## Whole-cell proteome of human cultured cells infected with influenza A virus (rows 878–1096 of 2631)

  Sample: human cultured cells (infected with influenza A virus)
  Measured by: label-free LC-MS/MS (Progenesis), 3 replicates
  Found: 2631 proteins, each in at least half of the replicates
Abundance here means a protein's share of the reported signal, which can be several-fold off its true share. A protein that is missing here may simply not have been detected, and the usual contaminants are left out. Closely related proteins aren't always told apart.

{"Symbol": "CAPZA2", "Accession": "P47755", "Amount (ppm)": 130}
{"Symbol": "AGK", "Accession": "Q53H12", "Amount (ppm)": 130}
{"Symbol": "AARS1", "Accession": "P49588", "Amount (ppm)": 130}
{"Symbol": "SNRPC", "Accession": "P09234", "Amount (ppm)": 130}
{"Symbol": "EBP", "Accession": "Q15125", "Amount (ppm)": 130}
{"Symbol": "SRP72", "Accession": "O76094", "Amount (ppm)": 130}
{"Symbol": "ATP1B1", "Accession": "P05026", "Amount (ppm)": 130}
{"Symbol": "ACOX1", "Accession": "Q15067", "Amount (ppm)": 130}
{"Symbol": "SRP68", "Accession": "Q9UHB9", "Amount (ppm)": 130}
{"Symbol": "NLN", "Accession": "Q9BYT8", "Amount (ppm)": 130}
{"Symbol": "PHF5A", "Accession": "Q7RTV0", "Amount (ppm)": 130}
{"Symbol": "OTUB1", "Accession": "Q96FW1", "Amount (ppm)": 130}
{"Symbol": "YWHAH", "Accession": "Q04917", "Amount (ppm)": 130}
{"Symbol": "FKBP10", "Accession": "Q96AY3", "Amount (ppm)": 130}
{"Symbol": "RAB21", "Accession": "Q9UL25", "Amount (ppm)": 130}
{"Symbol": "M6PR", "Accession": "P20645", "Amount (ppm)": 130}
{"Symbol": "RPA1", "Accession": "P27694", "Amount (ppm)": 130}
{"Symbol": "SAP18", "Accession": "O00422", "Amount (ppm)": 130}
{"Symbol": "ETHE1", "Accession": "O95571", "Amount (ppm)": 130}
{"Symbol": "SRSF11", "Accession": "Q05519", "Amount (ppm)": 130}
{"Symbol": "GRPEL1", "Accession": "Q9HAV7", "Amount (ppm)": 130}
{"Symbol": "DDX23", "Accession": "Q9BUQ8", "Amount (ppm)": 120}
{"Symbol": "LUC7L2", "Accession": "Q9Y383", "Amount (ppm)": 120}
{"Symbol": "WDR12", "Accession": "Q9GZL7", "Amount (ppm)": 120}
{"Symbol": "ELOC", "Accession": "Q15369", "Amount (ppm)": 120}
{"Symbol": "G3BP2", "Accession": "Q9UN86", "Amount (ppm)": 120}
{"Symbol": "MCCC2", "Accession": "Q9HCC0", "Amount (ppm)": 120}
{"Symbol": "SYAP1", "Accession": "Q96A49", "Amount (ppm)": 120}
{"Symbol": "ACOT9", "Accession": "Q9Y305", "Amount (ppm)": 120}
{"Symbol": "SDCBP", "Accession": "O00560", "Amount (ppm)": 120}
{"Symbol": "DSG2", "Accession": "Q14126", "Amount (ppm)": 120}
{"Symbol": "CYB5A", "Accession": "P00167", "Amount (ppm)": 120}
{"Symbol": "NIBAN2", "Accession": "Q96TA1", "Amount (ppm)": 120}
{"Symbol": "ARCN1", "Accession": "P48444", "Amount (ppm)": 120}
{"Symbol": "PAFAH1B1", "Accession": "P43034", "Amount (ppm)": 120}
{"Symbol": "DPP3", "Accession": "Q9NY33", "Amount (ppm)": 120}
{"Symbol": "HM13", "Accession": "Q8TCT9", "Amount (ppm)": 120}
{"Symbol": "CPOX", "Accession": "P36551", "Amount (ppm)": 120}
{"Symbol": "CNP", "Accession": "P09543", "Amount (ppm)": 120}
{"Symbol": "ATP5MF", "Accession": "P56134", "Amount (ppm)": 120}
{"Symbol": "GART", "Accession": "P22102", "Amount (ppm)": 120}
{"Symbol": "TARS1", "Accession": "P26639", "Amount (ppm)": 120}
{"Symbol": "LAP3", "Accession": "P28838", "Amount (ppm)": 120}
{"Symbol": "PGRMC2", "Accession": "O15173", "Amount (ppm)": 120}
{"Symbol": "METAP2", "Accession": "P50579", "Amount (ppm)": 120}
{"Symbol": "UBE2L3", "Accession": "P68036", "Amount (ppm)": 120}
{"Symbol": "NUCB1", "Accession": "Q02818", "Amount (ppm)": 120}
{"Symbol": "SMC1A", "Accession": "Q14683", "Amount (ppm)": 120}
{"Symbol": "DDX18", "Accession": "Q9NVP1", "Amount (ppm)": 120}
{"Symbol": "NANS", "Accession": "Q9NR45", "Amount (ppm)": 120}
{"Symbol": "YLPM1", "Accession": "P49750", "Amount (ppm)": 120}
{"Symbol": "HCFC1", "Accession": "P51610", "Amount (ppm)": 120}
{"Symbol": "H1-5", "Accession": "P16401", "Amount (ppm)": 120}
{"Symbol": "RAB18", "Accession": "Q9NP72", "Amount (ppm)": 120}
{"Symbol": "PES1", "Accession": "O00541", "Amount (ppm)": 120}
{"Symbol": "HSPA2", "Accession": "P54652", "Amount (ppm)": 120}
{"Symbol": "UPF1", "Accession": "Q92900", "Amount (ppm)": 110}
{"Symbol": "RAB1B/RAB15/RAB33B", "Accession": "Q9H0U4", "Amount (ppm)": 110}
{"Symbol": "EIF3K", "Accession": "Q9UBQ5", "Amount (ppm)": 110}
{"Symbol": "FKBP1A", "Accession": "P62942", "Amount (ppm)": 110}
{"Symbol": "DKC1", "Accession": "O60832", "Amount (ppm)": 110}
{"Symbol": "TM9SF2", "Accession": "Q99805", "Amount (ppm)": 110}
{"Symbol": "ATP5MG", "Accession": "O75964", "Amount (ppm)": 110}
{"Symbol": "SRRM1", "Accession": "Q8IYB3", "Amount (ppm)": 110}
{"Symbol": "SPR", "Accession": "P35270", "Amount (ppm)": 110}
{"Symbol": "MTPN", "Accession": "P58546", "Amount (ppm)": 110}
{"Symbol": "UBE2M", "Accession": "P61081", "Amount (ppm)": 110}
{"Symbol": "EEA1", "Accession": "Q15075", "Amount (ppm)": 110}
{"Symbol": "ITGA2", "Accession": "P17301", "Amount (ppm)": 110}
{"Symbol": "COA6", "Accession": "Q5JTJ3", "Amount (ppm)": 110}
{"Symbol": "INA", "Accession": "Q16352", "Amount (ppm)": 110}
{"Symbol": "PSMD5", "Accession": "Q16401", "Amount (ppm)": 110}
{"Symbol": "H1-3", "Accession": "P16402", "Amount (ppm)": 110}
{"Symbol": "GCSH", "Accession": "P23434", "Amount (ppm)": 110}
{"Symbol": "HPCAL1", "Accession": "P37235", "Amount (ppm)": 110}
{"Symbol": "CSTF3", "Accession": "Q12996", "Amount (ppm)": 110}
{"Symbol": "SF3B5", "Accession": "Q9BWJ5", "Amount (ppm)": 110}
{"Symbol": "VPS29", "Accession": "Q9UBQ0", "Amount (ppm)": 110}
{"Symbol": "KPNA4", "Accession": "O00629", "Amount (ppm)": 110}
{"Symbol": "UBE2D3", "Accession": "P61077", "Amount (ppm)": 110}
{"Symbol": "HIGD2A", "Accession": "Q9BW72", "Amount (ppm)": 110}
{"Symbol": "ZC3H14", "Accession": "Q6PJT7", "Amount (ppm)": 110}
{"Symbol": "TBCA", "Accession": "O75347", "Amount (ppm)": 110}
{"Symbol": "ETF1", "Accession": "P62495", "Amount (ppm)": 110}
{"Symbol": "HAT1", "Accession": "O14929", "Amount (ppm)": 110}
{"Symbol": "NUP62", "Accession": "P37198", "Amount (ppm)": 110}
{"Symbol": "PTBP3", "Accession": "O95758", "Amount (ppm)": 110}
{"Symbol": "SUMO1", "Accession": "P63165", "Amount (ppm)": 110}
{"Symbol": "MRPL53", "Accession": "Q96EL3", "Amount (ppm)": 110}
{"Symbol": "PSMD14", "Accession": "O00487", "Amount (ppm)": 110}
{"Symbol": "TXNDC12", "Accession": "O95881", "Amount (ppm)": 110}
{"Symbol": "NDUFA10", "Accession": "O95299", "Amount (ppm)": 110}
{"Symbol": "EIF5B", "Accession": "O60841", "Amount (ppm)": 110}
{"Symbol": "EIF2AK2", "Accession": "P19525", "Amount (ppm)": 110}
{"Symbol": "TPD52", "Accession": "P55327", "Amount (ppm)": 110}
{"Symbol": "DAD1", "Accession": "P61803", "Amount (ppm)": 110}
{"Symbol": "EIF5", "Accession": "P55010", "Amount (ppm)": 110}
{"Symbol": "WDR18", "Accession": "Q9BV38", "Amount (ppm)": 110}
{"Symbol": "SF3A2", "Accession": "Q15428", "Amount (ppm)": 110}
{"Symbol": "FDPS", "Accession": "P14324", "Amount (ppm)": 110}
{"Symbol": "MRPS17", "Accession": "Q9Y2R5", "Amount (ppm)": 110}
{"Symbol": "NDUFB10", "Accession": "O96000", "Amount (ppm)": 110}
{"Symbol": "STAU1", "Accession": "O95793", "Amount (ppm)": 110}
{"Symbol": "EEF1E1", "Accession": "O43324", "Amount (ppm)": 100}
{"Symbol": "TMEM43", "Accession": "Q9BTV4", "Amount (ppm)": 100}
{"Symbol": "GNA13", "Accession": "Q14344", "Amount (ppm)": 100}
{"Symbol": "RRP12", "Accession": "Q5JTH9", "Amount (ppm)": 100}
{"Symbol": "CAPNS1", "Accession": "P04632", "Amount (ppm)": 100}
{"Symbol": "ZC3H4", "Accession": "Q9UPT8", "Amount (ppm)": 100}
{"Symbol": "RAB6A", "Accession": "P20340", "Amount (ppm)": 100}
{"Symbol": "ARF4", "Accession": "P18085", "Amount (ppm)": 100}
{"Symbol": "SART3", "Accession": "Q15020", "Amount (ppm)": 100}
{"Symbol": "ANKLE2", "Accession": "Q86XL3", "Amount (ppm)": 100}
{"Symbol": "FXR2", "Accession": "P51116", "Amount (ppm)": 100}
{"Symbol": "MPDU1", "Accession": "O75352", "Amount (ppm)": 100}
{"Symbol": "ARL1", "Accession": "P40616", "Amount (ppm)": 100}
{"Symbol": "NUCKS1", "Accession": "Q9H1E3", "Amount (ppm)": 100}
{"Symbol": "MBOAT7", "Accession": "Q96N66", "Amount (ppm)": 100}
{"Symbol": "OLA1", "Accession": "Q9NTK5", "Amount (ppm)": 100}
{"Symbol": "NDUFA9", "Accession": "Q16795", "Amount (ppm)": 100}
{"Symbol": "TOP1", "Accession": "P11387", "Amount (ppm)": 100}
{"Symbol": "REEP5", "Accession": "Q00765", "Amount (ppm)": 100}
{"Symbol": "SRPRB", "Accession": "Q9Y5M8", "Amount (ppm)": 100}
{"Symbol": "ABHD10", "Accession": "Q9NUJ1", "Amount (ppm)": 100}
{"Symbol": "FAHD1", "Accession": "Q6P587", "Amount (ppm)": 100}
{"Symbol": "CCDC47", "Accession": "Q96A33", "Amount (ppm)": 100}
{"Symbol": "NDUFS2", "Accession": "O75306", "Amount (ppm)": 100}
{"Symbol": "COX17", "Accession": "Q14061", "Amount (ppm)": 100}
{"Symbol": "RAB1A", "Accession": "P62820", "Amount (ppm)": 100}
{"Symbol": "GNAI3", "Accession": "P08754", "Amount (ppm)": 100}
{"Symbol": "CERS2", "Accession": "Q96G23", "Amount (ppm)": 100}
{"Symbol": "IMPDH2", "Accession": "P12268", "Amount (ppm)": 100}
{"Symbol": "EIF3D", "Accession": "O15371", "Amount (ppm)": 100}
{"Symbol": "DIABLO", "Accession": "Q9NR28", "Amount (ppm)": 99}
{"Symbol": "SLC30A1", "Accession": "Q9Y6M5", "Amount (ppm)": 99}
{"Symbol": "RPP30", "Accession": "P78346", "Amount (ppm)": 99}
{"Symbol": "PRPF40A", "Accession": "O75400", "Amount (ppm)": 99}
{"Symbol": "ECI1", "Accession": "P42126", "Amount (ppm)": 98}
{"Symbol": "CUTA", "Accession": "O60888", "Amount (ppm)": 98}
{"Symbol": "NENF", "Accession": "Q9UMX5", "Amount (ppm)": 97}
{"Symbol": "RNPS1", "Accession": "Q15287", "Amount (ppm)": 97}
{"Symbol": "CHD4", "Accession": "Q14839", "Amount (ppm)": 97}
{"Symbol": "SAMM50", "Accession": "Q9Y512", "Amount (ppm)": 97}
{"Symbol": "HMGB2", "Accession": "P26583", "Amount (ppm)": 96}
{"Symbol": "HADH", "Accession": "Q16836", "Amount (ppm)": 96}
{"Symbol": "GATD3B", "Accession": "A0A0B4J2D5", "Amount (ppm)": 96}
{"Symbol": "OCIAD1", "Accession": "Q9NX40", "Amount (ppm)": 96}
{"Symbol": "NAXE", "Accession": "Q8NCW5", "Amount (ppm)": 96}
{"Symbol": "NDUFA11", "Accession": "Q86Y39", "Amount (ppm)": 96}
{"Symbol": "HEXA", "Accession": "P06865", "Amount (ppm)": 96}
{"Symbol": "HSP90AB4P", "Accession": "Q58FF6", "Amount (ppm)": 96}
{"Symbol": "GFM1", "Accession": "Q96RP9", "Amount (ppm)": 96}
{"Symbol": "AP2M1", "Accession": "Q96CW1", "Amount (ppm)": 95}
{"Symbol": "ATP6V1B2", "Accession": "P21281", "Amount (ppm)": 95}
{"Symbol": "PSMD8", "Accession": "P48556", "Amount (ppm)": 95}
{"Symbol": "ARPC2", "Accession": "O15144", "Amount (ppm)": 95}
{"Symbol": "IRF2BP1", "Accession": "Q8IU81", "Amount (ppm)": 94}
{"Symbol": "TFG", "Accession": "Q92734", "Amount (ppm)": 94}
{"Symbol": "TMCO1", "Accession": "Q9UM00", "Amount (ppm)": 94}
{"Symbol": "ATP5MK", "Accession": "Q96IX5", "Amount (ppm)": 94}
{"Symbol": "TMEM33", "Accession": "P57088", "Amount (ppm)": 94}
{"Symbol": "U2SURP", "Accession": "O15042", "Amount (ppm)": 94}
{"Symbol": "RAB35", "Accession": "Q15286", "Amount (ppm)": 94}
{"Symbol": "FN1", "Accession": "P02751", "Amount (ppm)": 94}
{"Symbol": "MTX2", "Accession": "O75431", "Amount (ppm)": 94}
{"Symbol": "TBL2", "Accession": "Q9Y4P3", "Amount (ppm)": 93}
{"Symbol": "TCERG1", "Accession": "O14776", "Amount (ppm)": 93}
{"Symbol": "GCN1", "Accession": "Q92616", "Amount (ppm)": 93}
{"Symbol": "CCAR1", "Accession": "Q8IX12", "Amount (ppm)": 93}
{"Symbol": "SON", "Accession": "P18583", "Amount (ppm)": 93}
{"Symbol": "DNM1L", "Accession": "O00429", "Amount (ppm)": 93}
{"Symbol": "TMOD3", "Accession": "Q9NYL9", "Amount (ppm)": 93}
{"Symbol": "CBX1", "Accession": "P83916", "Amount (ppm)": 93}
{"Symbol": "POFUT1", "Accession": "Q9H488", "Amount (ppm)": 93}
{"Symbol": "MAT2B", "Accession": "Q9NZL9", "Amount (ppm)": 92}
{"Symbol": "TMED2", "Accession": "Q15363", "Amount (ppm)": 92}
{"Symbol": "DNAJC3", "Accession": "Q13217", "Amount (ppm)": 92}
{"Symbol": "GNAS", "Accession": "Q5JWF2", "Amount (ppm)": 92}
{"Symbol": "SUPT5H", "Accession": "O00267", "Amount (ppm)": 92}
{"Symbol": "GRWD1", "Accession": "Q9BQ67", "Amount (ppm)": 92}
{"Symbol": "JPT1", "Accession": "Q9UK76", "Amount (ppm)": 92}
{"Symbol": "ADAM10", "Accession": "O14672", "Amount (ppm)": 91}
{"Symbol": "PSIP1", "Accession": "O75475", "Amount (ppm)": 91}
{"Symbol": "BCCIP", "Accession": "Q9P287", "Amount (ppm)": 91}
{"Symbol": "LACTB", "Accession": "P83111", "Amount (ppm)": 91}
{"Symbol": "DNAJC9", "Accession": "Q8WXX5", "Amount (ppm)": 90}
{"Symbol": "LAMC1", "Accession": "P11047", "Amount (ppm)": 90}
{"Symbol": "RANBP3", "Accession": "Q9H6Z4", "Amount (ppm)": 90}
{"Symbol": "UBTF", "Accession": "P17480", "Amount (ppm)": 90}
{"Symbol": "HMOX2", "Accession": "P30519", "Amount (ppm)": 90}
{"Symbol": "RPL24", "Accession": "P83731", "Amount (ppm)": 90}
{"Symbol": "DNAJA2", "Accession": "O60884", "Amount (ppm)": 90}
{"Symbol": "TIMM23", "Accession": "O14925", "Amount (ppm)": 90}
{"Symbol": "LAMB1", "Accession": "P07942", "Amount (ppm)": 90}
{"Symbol": "ARL6IP5", "Accession": "O75915", "Amount (ppm)": 90}
{"Symbol": "MRPS27", "Accession": "Q92552", "Amount (ppm)": 89}
{"Symbol": "CDC37", "Accession": "Q16543", "Amount (ppm)": 89}
{"Symbol": "ESD", "Accession": "P10768", "Amount (ppm)": 89}
{"Symbol": "SCARB2", "Accession": "Q14108", "Amount (ppm)": 89}
{"Symbol": "RPA2", "Accession": "P15927", "Amount (ppm)": 89}
{"Symbol": "TOR1AIP1", "Accession": "Q5JTV8", "Amount (ppm)": 88}
{"Symbol": "FXR1", "Accession": "P51114", "Amount (ppm)": 88}
{"Symbol": "CISD2", "Accession": "Q8N5K1", "Amount (ppm)": 88}
{"Symbol": "FARSB", "Accession": "Q9NSD9", "Amount (ppm)": 88}
{"Symbol": "TBL3", "Accession": "Q12788", "Amount (ppm)": 88}
{"Symbol": "DAP3", "Accession": "P51398", "Amount (ppm)": 88}
{"Symbol": "NSF", "Accession": "P46459", "Amount (ppm)": 88}
{"Symbol": "NUFIP2", "Accession": "Q7Z417", "Amount (ppm)": 88}
{"Symbol": "PSMD6", "Accession": "Q15008", "Amount (ppm)": 88}
{"Symbol": "MCFD2", "Accession": "Q8NI22", "Amount (ppm)": 87}
{"Symbol": "ZNF326", "Accession": "Q5BKZ1", "Amount (ppm)": 86}
{"Symbol": "SUCLA2", "Accession": "Q9P2R7", "Amount (ppm)": 86}
{"Symbol": "VARS1", "Accession": "P26640", "Amount (ppm)": 86}
{"Symbol": "USO1", "Accession": "O60763", "Amount (ppm)": 86}
{"Symbol": "ABCD3", "Accession": "P28288", "Amount (ppm)": 85}
{"Symbol": "NUTF2", "Accession": "P61970", "Amount (ppm)": 85}
{"Symbol": "GAR1", "Accession": "Q9NY12", "Amount (ppm)": 84}
{"Symbol": "ALDOC", "Accession": "P09972", "Amount (ppm)": 84}
{"Symbol": "HTATSF1", "Accession": "O43719", "Amount (ppm)": 84}